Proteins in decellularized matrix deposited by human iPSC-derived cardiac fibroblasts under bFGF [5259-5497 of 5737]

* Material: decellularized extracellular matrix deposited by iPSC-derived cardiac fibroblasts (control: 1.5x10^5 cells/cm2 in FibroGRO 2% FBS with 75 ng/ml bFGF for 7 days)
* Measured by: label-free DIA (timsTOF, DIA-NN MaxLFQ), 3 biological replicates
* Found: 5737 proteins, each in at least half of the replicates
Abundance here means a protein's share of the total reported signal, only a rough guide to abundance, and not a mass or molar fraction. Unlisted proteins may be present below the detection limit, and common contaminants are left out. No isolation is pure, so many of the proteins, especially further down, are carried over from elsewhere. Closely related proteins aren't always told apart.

rank	gene	protein_name	amount (ppm)	found_in
5259	NUDCD3	NudC domain-containing protein 3	4.6	3/3
5260	CIAO3	Cytosolic iron-sulfur assembly component 3	4.6	3/3
5261	HSBP1	Heat shock factor-binding protein 1	4.6	3/3
5262	MMRN1	Multimerin-1	4.6	3/3
5263	PCDHGC3	Protocadherin gamma-C3	4.6	3/3
5264	TENT2	Poly(A) RNA polymerase GLD2	4.6	3/3
5265	DKK2	Dickkopf-related protein 2	4.5	3/3
5266	CDK16	Cyclin-dependent kinase 16	4.5	3/3
5267	CEP152	Centrosomal protein of 152 kDa	4.5	3/3
5268	NMRAL1	NmrA-like family domain-containing protein 1	4.5	3/3
5269	TFDP1	Transcription factor Dp-1	4.5	3/3
5270	SHROOM4	Protein Shroom4	4.5	3/3
5271	PRPF18	Pre-mRNA-splicing factor 18	4.5	3/3
5272	MTSS2	Protein MTSS 2	4.5	3/3
5273	SYNJ1	Synaptojanin-1	4.5	3/3
5274	CBLL1	E3 ubiquitin-protein ligase Hakai	4.5	2/3
5275	SMG6	Telomerase-binding protein EST1A	4.5	3/3
5276	INPP5K	Inositol polyphosphate 5-phosphatase K	4.5	3/3
5277	GPT2	Alanine aminotransferase 2	4.5	3/3
5278	ACTR5	Actin-related protein 5	4.5	3/3
5279	NTN3	Netrin-3	4.5	3/3
5280	PAXIP1	PAX-interacting protein 1	4.5	3/3
5281	GALNS	N-acetylgalactosamine-6-sulfatase	4.5	3/3
5282	WDR20	WD repeat-containing protein 20	4.5	3/3
5283	SMDT1	Essential MCU regulator, mitochondrial	4.5	2/3
5284	COQ8B	Atypical kinase COQ8B, mitochondrial	4.5	3/3
5285	GPATCH8	G patch domain-containing protein 8	4.4	3/3
5286	GCAT	2-amino-3-ketobutyrate coenzyme A ligase, mitochondrial	4.4	3/3
5287	PALM	Paralemmin-1	4.4	3/3
5288	NAA20	N-alpha-acetyltransferase 20	4.4	3/3
5289	PAM	Peptidyl-glycine alpha-amidating monooxygenase	4.4	3/3
5290	VEZF1	Vascular endothelial zinc finger 1	4.4	3/3
5291	GRAMD2B	GRAM domain-containing protein 2B	4.4	3/3
5292	BORCS7	BLOC-1-related complex subunit 7	4.4	3/3
5293	GLUL	Glutamine synthetase	4.4	3/3
5294	GNPDA1	Glucosamine-6-phosphate deaminase 1	4.4	3/3
5295	FMN2	Formin-2	4.4	3/3
5296	MAN2C1	Alpha-mannosidase 2C1	4.4	3/3
5297	PEX10	Peroxisome biogenesis factor 10	4.4	3/3
5298	YJU2	Splicing factor YJU2	4.4	3/3
5299	CNTLN	Centlein	4.4	3/3
5300	KAT7	Histone acetyltransferase KAT7	4.4	3/3
5301	ATG16L1	Autophagy-related protein 16-1	4.4	3/3
5302	DENND2A	DENN domain-containing protein 2A	4.4	3/3
5303	ISOC1	Isochorismatase domain-containing protein 1	4.4	3/3
5304	SP1	Transcription factor Sp1	4.4	3/3
5305	WRNIP1	ATPase WRNIP1	4.4	3/3
5306	AP5B1	AP-5 complex subunit beta-1	4.4	3/3
5307	TTF1	Transcription termination factor 1	4.4	3/3
5308	LIN54	Protein lin-54 homolog	4.4	3/3
5309	GATD3	Glutamine amidotransferase-like class 1 domain-containing protein 3, mitochondrial	4.4	3/3
5310	TBC1D2	TBC1 domain family member 2A	4.4	3/3
5311	ATP9B/ATP9A	Probable phospholipid-transporting ATPase IIB	4.4	3/3
5312	POLR3C	DNA-directed RNA polymerase III subunit RPC3	4.3	3/3
5313	SELENBP1	Methanethiol oxidase	4.3	3/3
5314	SPR	Sepiapterin reductase	4.3	3/3
5315	CPEB2/CPEB3	Cytoplasmic polyadenylation element-binding protein 2	4.3	3/3
5316	POLR3E	DNA-directed RNA polymerase III subunit RPC5	4.3	3/3
5317	NT5DC3	5'-nucleotidase domain-containing protein 3	4.3	2/3
5318	FERRY3	Ferry endosomal RAB5 effector complex subunit 3	4.3	3/3
5319	GDF11	Growth/differentiation factor 11	4.3	3/3
5320	TMEM87B	Transmembrane protein 87B	4.3	3/3
5321	ACYP1	Acylphosphatase-1	4.3	3/3
5322	PEX13	Peroxisomal membrane protein PEX13	4.2	3/3
5323	TRAPPC9	Trafficking protein particle complex subunit 9	4.2	3/3
5324	OTULINL	Inactive ubiquitin thioesterase OTULINL	4.2	3/3
5325	SULT1E1	Sulfotransferase 1E1	4.2	2/3
5326	GOLGA1	Golgin subfamily A member 1	4.2	3/3
5327	ENTPD4	Ectonucleoside triphosphate diphosphohydrolase 4	4.2	3/3
5328	ANK3	Ankyrin-3	4.2	3/3
5329	RAB27A	Ras-related protein Rab-27A	4.2	3/3
5330	UBE2Z	Ubiquitin-conjugating enzyme E2 Z	4.2	3/3
5331	AKIP1	A-kinase-interacting protein 1	4.2	3/3
5332	LIMD1	LIM domain-containing protein 1	4.2	3/3
5333	SSBP4	Single-stranded DNA-binding protein 4	4.2	3/3
5334	ANXA3	Annexin A3	4.2	3/3
5335	DALRD3	DALR anticodon-binding domain-containing protein 3	4.2	3/3
5336	TANGO6	Transport and Golgi organization protein 6 homolog	4.2	3/3
5337	TAF10	Transcription initiation factor TFIID subunit 10	4.2	3/3
5338	PAXX	Protein PAXX	4.2	3/3
5339	EPN1	Epsin-1	4.2	3/3
5340	IRGQ	Immunity-related GTPase family Q protein	4.2	3/3
5341	TPRG1L	Tumor protein p63-regulated gene 1-like protein	4.2	3/3
5342	UBA2	SUMO-activating enzyme subunit 2	4.2	3/3
5343	ACADS	Short-chain specific acyl-CoA dehydrogenase, mitochondrial	4.2	3/3
5344	NDFIP1	NEDD4 family-interacting protein 1	4.1	3/3
5345	STK38L	Serine/threonine-protein kinase 38-like	4.1	3/3
5346	ZNFX1	NFX1-type zinc finger-containing protein 1	4.1	3/3
5347	MYG1	MYG1 exonuclease	4.1	3/3
5348	SPAG9	C-Jun-amino-terminal kinase-interacting protein 4	4.1	3/3
5349	HPS5	BLOC-2 complex member HPS5	4.1	3/3
5350	CXXC1	CXXC-type zinc finger protein 1	4.1	3/3
5351	PDPR	Pyruvate dehydrogenase phosphatase regulatory subunit, mitochondrial	4.1	3/3
5352	NADSYN1	Glutamine-dependent NAD(+) synthetase	4.1	3/3
5353	PPIL3	Peptidyl-prolyl cis-trans isomerase-like 3	4.1	3/3
5354	ATAD2	ATPase family AAA domain-containing protein 2	4.1	3/3
5355	CTU2	Cytoplasmic tRNA 2-thiolation protein 2	4.1	3/3
5356	VPS8	Vacuolar protein sorting-associated protein 8 homolog	4.1	3/3
5357	RFLNA	Refilin-A	4.1	2/3
5358	DDX60	Probable ATP-dependent RNA helicase DDX60	4.1	3/3
5359	SSH3	Protein phosphatase Slingshot homolog 3	4.1	3/3
5360	RNASE7	Ribonuclease 7	4.1	3/3
5361	ACP7	Acid phosphatase type 7	4.1	3/3
5362	LRSAM1	E3 ubiquitin-protein ligase LRSAM1	4	3/3
5363	WDHD1	WD repeat and HMG-box DNA-binding protein 1	4	3/3
5364	EPC1	Enhancer of polycomb homolog 1	4	3/3
5365	KANK1	KN motif and ankyrin repeat domain-containing protein 1	4	3/3
5366	TGFBRAP1	Transforming growth factor-beta receptor-associated protein 1	4	3/3
5367	RBM18	Probable RNA-binding protein 18	4	3/3
5368	BLOC1S3	Biogenesis of lysosome-related organelles complex 1 subunit 3	4	3/3
5369	CORO7	Coronin-7	4	3/3
5370	GOPC	Golgi-associated PDZ and coiled-coil motif-containing protein	4	3/3
5371	CCDC12	Coiled-coil domain-containing protein 12	4	3/3
5372	MBIP	MAP3K12-binding inhibitory protein 1	4	3/3
5373	ZNF629	Zinc finger protein 629	4	3/3
5374	SENP2	Sentrin-specific protease 2	4	3/3
5375	PIP5K1C	Phosphatidylinositol 4-phosphate 5-kinase type-1 gamma	4	3/3
5376	DLX1	Homeobox protein DLX-1	4	3/3
5377	NME6	Nucleoside diphosphate kinase 6	4	3/3
5378	CDK6	Cyclin-dependent kinase 6	4	3/3
5379	AASS	Alpha-aminoadipic semialdehyde synthase, mitochondrial	3.9	3/3
5380	NIT1	Deaminated glutathione amidase	3.9	3/3
5381	CCND1	G1/S-specific cyclin-D1	3.9	3/3
5382	COBLL1	Cordon-bleu protein-like 1	3.9	2/3
5383	TSC22D4	TSC22 domain family protein 4	3.9	3/3
5384	CDK12	Cyclin-dependent kinase 12	3.9	3/3
5385	ITGB3BP	Centromere protein R	3.9	3/3
5386	WRAP73	WD repeat-containing protein WRAP73	3.9	3/3
5387	UNC13B	Protein unc-13 homolog B	3.9	3/3
5388	PI4K2B	Phosphatidylinositol 4-kinase type 2-beta	3.9	3/3
5389	ZNF609	Zinc finger protein 609	3.9	3/3
5390	STX10	Syntaxin-10	3.9	3/3
5391	IRS1	Insulin receptor substrate 1	3.9	3/3
5392	TSR3	18S rRNA aminocarboxypropyltransferase	3.9	3/3
5393	SUV39H2	Histone-lysine N-methyltransferase SUV39H2	3.9	3/3
5394	POGLUT3	Protein O-glucosyltransferase 3	3.9	2/3
5395	CPZ	Carboxypeptidase Z	3.9	2/3
5396	NFIL3	Nuclear factor interleukin-3-regulated protein	3.9	3/3
5397	CCP110	Centriolar coiled-coil protein of 110 kDa	3.9	3/3
5398	POLRMT	DNA-directed RNA polymerase, mitochondrial	3.8	3/3
5399	TIMM9	Mitochondrial import inner membrane translocase subunit Tim9	3.8	3/3
5400	CCDC8	Coiled-coil domain-containing protein 8	3.8	3/3
5401	RICTOR	Rapamycin-insensitive companion of mTOR	3.8	3/3
5402	WDR45	WD repeat domain phosphoinositide-interacting protein 4	3.8	3/3
5403	SLU7	Pre-mRNA-splicing factor SLU7	3.8	3/3
5404	ANGPTL3	Angiopoietin-related protein 3	3.8	3/3
5405	SLC8A1	Sodium/calcium exchanger 1	3.8	3/3
5406	DTNBP1	Dysbindin	3.8	3/3
5407	KIF11	Kinesin-like protein KIF11	3.8	3/3
5408	SLC17A5	Sialin	3.8	3/3
5409	PTPN21	Tyrosine-protein phosphatase non-receptor type 21	3.8	3/3
5410	ARHGAP42	Rho GTPase-activating protein 42	3.8	3/3
5411	APBB1	Amyloid beta precursor protein binding family B member 1	3.8	3/3
5412	CDH1	Cadherin-1	3.8	3/3
5413	ZFP91	E3 ubiquitin-protein ligase ZFP91	3.8	3/3
5414	CAB39L/CAB39	Calcium-binding protein 39-like	3.8	3/3
5415	ITGA1	Integrin alpha-1	3.8	3/3
5416	ZMAT3	Zinc finger matrin-type protein 3	3.8	3/3
5417	GAL3ST4	Galactose-3-O-sulfotransferase 4	3.7	3/3
5418	CFAP410	Cilia- and flagella-associated protein 410	3.7	3/3
5419	YEATS4	YEATS domain-containing protein 4	3.7	3/3
5420	ARHGAP12	Rho GTPase-activating protein 12	3.7	3/3
5421	PMVK	Phosphomevalonate kinase	3.7	3/3
5422	FBXO6	F-box only protein 6	3.7	3/3
5423	TUBGCP5	Gamma-tubulin complex component 5	3.7	3/3
5424	WDR83	WD repeat domain-containing protein 83	3.7	3/3
5425	ZNF428	Zinc finger protein 428	3.7	3/3
5426	MED13L	Mediator of RNA polymerase II transcription subunit 13-like	3.7	3/3
5427	YJU2B	Probable splicing factor YJU2B	3.7	3/3
5428	KIF1C/KIF1B	Kinesin-like protein KIF1C	3.7	3/3
5429	RLIG1	RNA ligase 1	3.7	3/3
5430	PDXK	Pyridoxal kinase	3.7	3/3
5431	AAMP	Angio-associated migratory cell protein	3.7	3/3
5432	COMMD7	COMM domain-containing protein 7	3.7	3/3
5433	SPAG1	Sperm-associated antigen 1	3.7	3/3
5434	SIRT3	NAD-dependent protein deacetylase sirtuin-3, mitochondrial	3.7	3/3
5435	SIL1	Nucleotide exchange factor SIL1	3.7	3/3
5436	LRBA	Lipopolysaccharide-responsive and beige-like anchor protein	3.7	3/3
5437	GFM2	Ribosome-releasing factor 2, mitochondrial	3.7	3/3
5438	CEP112	Centrosomal protein of 112 kDa	3.7	3/3
5439	CDH6	Cadherin-6	3.7	3/3
5440	AIFM2	Ferroptosis suppressor protein 1	3.6	3/3
5441	SP110	Sp110 nuclear body protein	3.6	3/3
5442	HEATR5B	HEAT repeat-containing protein 5B	3.6	3/3
5443	PKP4	Plakophilin-4	3.6	3/3
5444	CFD	Complement factor D	3.6	3/3
5445	TRIM2	Tripartite motif-containing protein 2	3.6	3/3
5446	CEP63	Centrosomal protein of 63 kDa	3.6	3/3
5447	NABP2	SOSS complex subunit B1	3.6	2/3
5448	CLCC1	Chloride channel CLIC-like protein 1	3.6	3/3
5449	NEFM	Neurofilament medium polypeptide	3.6	3/3
5450	TP53INP2	Tumor protein p53-inducible nuclear protein 2	3.6	3/3
5451	NPTX1	Neuronal pentraxin-1	3.6	3/3
5452	TRAF3IP1	TRAF3-interacting protein 1	3.5	3/3
5453	CHRDL1	Chordin-like protein 1	3.5	3/3
5454	ADO	2-aminoethanethiol dioxygenase	3.5	3/3
5455	TTI1	TELO2-interacting protein 1 homolog	3.5	3/3
5456	TBC1D8B	TBC1 domain family member 8B	3.5	3/3
5457	PTRHD1	Putative peptidyl-tRNA hydrolase PTRHD1	3.5	3/3
5458	WHR1	Winged helix repair factor 1	3.5	3/3
5459	CTSS	Cathepsin S	3.5	2/3
5460	NUSAP1	Nucleolar and spindle-associated protein 1	3.5	3/3
5461	CHST2	Carbohydrate sulfotransferase 2	3.5	3/3
5462	FAM8A1	Protein FAM8A1	3.5	3/3
5463	TBC1D15	TBC1 domain family member 15	3.5	3/3
5464	SYNPO2L	Synaptopodin 2-like protein	3.5	2/3
5465	PEAR1	Platelet endothelial aggregation receptor 1	3.5	3/3
5466	B4GAT1	Beta-1,4-glucuronyltransferase 1	3.5	3/3
5467	HOXB5	Homeobox protein Hox-B5	3.5	2/3
5468	PTGR3	Prostaglandin reductase 3	3.5	3/3
5469	VAMP5	Vesicle-associated membrane protein 5	3.5	3/3
5470	MICU3	Calcium uptake protein 3, mitochondrial	3.5	3/3
5471	NSL1	Kinetochore-associated protein NSL1 homolog	3.5	3/3
5472	NDST1	Bifunctional heparan sulfate N-deacetylase/N-sulfotransferase 1	3.4	3/3
5473	MBLAC2	Acyl-coenzyme A thioesterase MBLAC2	3.4	3/3
5474	USP40	Ubiquitin carboxyl-terminal hydrolase 40	3.4	3/3
5475	ARHGAP39	Rho GTPase-activating protein 39	3.4	3/3
5476	CAMK1	Calcium/calmodulin-dependent protein kinase type 1	3.4	3/3
5477	DYNC2LI1	Cytoplasmic dynein 2 light intermediate chain 1	3.4	3/3
5478	NDC80	Kinetochore protein NDC80 homolog	3.4	3/3
5479	IPO11	Importin-11	3.4	3/3
5480	NFAT5	Nuclear factor of activated T-cells 5	3.4	3/3
5481	GUF1	Translation factor GUF1, mitochondrial	3.4	3/3
5482	DPY19L4	Probable C-mannosyltransferase DPY19L4	3.4	2/3
5483	BMPR2	Bone morphogenetic protein receptor type-2	3.4	3/3
5484	TRMT61B	tRNA (adenine(58)-N(1))-methyltransferase, mitochondrial	3.4	3/3
5485	RELN	Reelin	3.4	3/3
5486	PGM2	Phosphopentomutase	3.3	3/3
5487	PPM1A	Protein phosphatase 1A	3.3	3/3
5488	CCDC15	Coiled-coil domain-containing protein 15	3.3	3/3
5489	STX2	Syntaxin-2	3.3	3/3
5490	NCOA3	Nuclear receptor coactivator 3	3.3	3/3
5491	EEF1AKMT2	EEF1A lysine methyltransferase 2	3.3	3/3
5492	TSPAN14	Tetraspanin-14	3.3	3/3
5493	CBX2	Chromobox protein homolog 2	3.3	3/3
5494	APTX	Aprataxin	3.3	3/3
5495	FBXO30	F-box only protein 30	3.3	3/3
5496	CCNB1	G2/mitotic-specific cyclin-B1	3.3	3/3
5497	PLS1	Plastin-1	3.3	3/3